Probable glutathione S-transferase 7 (gst-7) in Caenorhabditis elegans

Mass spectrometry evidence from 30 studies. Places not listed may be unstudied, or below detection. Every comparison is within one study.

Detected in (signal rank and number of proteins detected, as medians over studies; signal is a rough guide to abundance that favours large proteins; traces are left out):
dauer larva; no. 250 of 3100 (1 study)
embryo; no. 200 of 1900 (1 study)
larva; no. 380 of 3300 (1 study)
whole organism; no. 400 of 3800 (7 studies, 110 to 2000)
whole body; no. 460 of 4700 (9 studies, middle half 400 to 740)
young adult; no. 660 of 5200 (2 studies, 180 to 1100)
whole animal; no. 770 of 4300 (3 studies, 690 to 790)
L4 larva; no. 730 of 3800 (2 studies, 580 to 880)
gravid adult; no. 710 of 3400 (1 study)
adult worm; no. 590 of 2100 (1 study)
gonad; no. 670 of 2500 (1 study)
germline; no. 400 of 720 (1 study)
intestine; no. 870 of 2100 (1 study)
whole worm; no. 800 of 1400 (1 study)

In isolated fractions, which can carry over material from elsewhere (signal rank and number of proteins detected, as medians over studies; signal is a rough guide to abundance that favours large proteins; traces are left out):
whole-animal lysate, soluble fraction; no. 370 of 4000 (1 study)
whole animal, insoluble fraction; no. 730 of 3900 (1 study)
whole animal, polysomes; no. 880 of 2900 (1 study)

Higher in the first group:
insoluble fraction of lysate from non-synchronized hsp-17 deletion Caenorhabditis elegans heated at 37 °C | added Sip1 vs no added chaperone | 1.7x (n=4)
whole adult C. elegans worms | daf-2(e1370) vs wild type, both at day 15 of adulthood | 1.8x (n=4)
whole day-5 adult Caenorhabditis elegans (smg-1 background strain PD8120) grown at 25°C | D76N β2-microglobulin expression vs control strain | 1.9x (n=3)
1-day-old adult Caenorhabditis elegans wild-type worms | cisplatin (300 ug/ml, 6 h) vs untreated | 1.6x (n=4)
1-day-old adult Caenorhabditis elegans sek-1 mutant worms | cisplatin (300 ug/ml, 6 h) vs untreated, in sek-1 mutants | 1.5x (n=4)